Sus scrofa DEFB128, Beta-defensin [A0A287BN95]

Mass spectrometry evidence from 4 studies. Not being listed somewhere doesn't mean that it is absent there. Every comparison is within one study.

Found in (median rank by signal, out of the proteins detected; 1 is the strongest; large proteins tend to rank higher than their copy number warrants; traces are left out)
- sperm | #860 of 1800 (1 study)
- sperm | #1100 of 1700 (1 study)

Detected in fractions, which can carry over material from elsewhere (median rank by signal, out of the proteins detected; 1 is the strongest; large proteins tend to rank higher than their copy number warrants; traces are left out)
- seminal plasma, extracellular vesicles | #290 of 1300 (2 studies, 200 to 380)